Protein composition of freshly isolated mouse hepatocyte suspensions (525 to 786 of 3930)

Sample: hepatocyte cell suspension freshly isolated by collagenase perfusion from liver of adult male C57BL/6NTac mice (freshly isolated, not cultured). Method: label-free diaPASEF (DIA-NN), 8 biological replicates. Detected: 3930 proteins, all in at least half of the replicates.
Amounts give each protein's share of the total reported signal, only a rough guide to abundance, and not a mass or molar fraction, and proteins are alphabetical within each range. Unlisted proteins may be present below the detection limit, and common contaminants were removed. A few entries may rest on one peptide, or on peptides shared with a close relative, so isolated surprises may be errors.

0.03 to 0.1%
- Acsl1
- Adh5
- Akt1s1
- Alyref
- Arsb
- Atg3
- Bin1
- Ca14
- Cbr1
- Cd1d1
- Cd81
- Cdh2
- Cnpy3
- Comt
- Ctsh
- Cyp2d10
- Eea1
- Eif4ebp2
- Erp29
- Fkbp1a
- Gc
- Gck
- Gm2a
- Gsto1
- Gulo
- H1-1
- Hadha
- Hmga1
- Hsp90aa1/Hsp90ab1
- Iscu
- Itga5
- Khk
- Lap3
- Larp4
- Lman2
- Lrrfip1
- M6pr
- Mal2
- Marcks
- Mrpl43
- Pah
- Pc
- Pmm2
- Pon1
- Ppa2
- Ppib
- Ppm1b
- Rbm8a
- Rbpms
- Rnaset2a/Rnaset2b
- Rpe
- Rps18
- Rwdd1
- S100a1
- Sec31a
- Sf3b5
- Slc25a3
- Slc27a2
- Snap23
- Snap29
- Stard10
- Stx8
- Suclg2
- Tmem30a
- Tmod3
- Tuba1b
- Tubb2a
- Vamp8

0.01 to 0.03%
- Acadl
- Acadm
- Acads
- Aco2
- Acp1
- Acy1
- Adk
- Aimp1
- Akr7a2
- Aldh1a7/Aldh1a1
- Aldh8a1
- Aldh9a1
- Anp32e
- Apoc3
- Atp5mg
- Atp5mk
- Bcas2
- Bcl2l13
- Bdh1
- Blvrb
- Bnip1
- Capza2
- Cbx1
- Ccdc43
- Cd2ap
- Cdc42ep4
- Cgnl1
- Ciapin1
- Clns1a
- Cmc2
- Coa6
- Coa7
- Commd8
- Cops8
- Cpne3
- Cpsf6
- Cpt2
- Cse1l
- Ctsl
- Cyp2a12
- Cyp2c29
- Cyp2d26
- Dap
- Dek
- Dlat
- Dlst
- Dsg2
- Echs1
- Enpp3
- Epn1
- Erc1
- Etfdh
- Eva1a
- Fasn
- Fgg
- Fh
- Fip1l1
- Flnb
- Fmo5
- Gatd3
- Gcdh
- Glb1
- Glrx
- Gns
- Golga2
- Gpld1
- Grhpr
- Gripap1
- Hexim1
- Hint2
- Hnrnph2
- Hoga1
- Hpcal1
- Hsd11b1
- Hspa4
- Hyou1
- Hypk
- Iah1
- Idh2
- Ifitm3
- Ik
- Isy1
- Itpa
- Iyd
- Jpt2
- Klhl28
- Kyat3
- Lamtor1
- Lcp1/Pls3
- Ldhd
- Letm1
- Lgmn
- Lima1
- Lin7a
- Lrrfip2
- Lsm8
- Luc7l3
- Map2k2
- Mocs2
- Mrpl17
- Mrps34
- Mtco2
- Mtfr1l
- Mtres1
- Myh9
- Naca
- Ndufaf2
- Ndufs5
- Npc1
- Nt5c
- Nup62
- Oat
- Pabpc1
- Pcnp
- Pdap1
- Pdcd4
- Pex19
- Pex39
- Pex5
- Pfn1
- Pgls
- Pla2g12b
- Plbd2
- Ppm1g
- Ppp1r7
- Ppp3r1
- Prrc2a
- Prrc2c
- Psmb6
- Psmc6
- Psmd4
- Psme2
- Pygl
- Q9CRC3 UPF0235 protein C15orf40 homolog
- Qdpr
- Rbm3
- Rnf181
- Rpl12
- Rpl36
- Rpl4
- Rpl7
- Rps17
- Rpsa
- S100a13
- Safb/Safb2
- Sardh
- Sdf4
- Sdha
- Sec14l2
- Sh3gl1
- Shmt2
- Slc10a1
- Slc25a5
- Snapin
- Snrpa
- Snu13
- Snw1
- Snx1
- Snx3
- Sorbs2
- Srp14
- Srsf7
- Stam
- Stbd1
- Stx4
- Stx7
- Suox
- Syap1
- Tfam
- Tfe3
- Thtpa
- Timm9
- Tln1
- Tmed5
- Tmed9
- Tom1
- Tor1aip2
- Triap1
- Trim28
- Tsc22d1
- Txlna
- Txnl1
- Ubap1
- Ubqln4
- Ubxn1
- Ugt1a1
- Uqcrc2
- Vdac1
- Vps4b/Vps4a
- Vti1b
- Ywhaq
- Zbtb7b
- Znrd2
- Zyx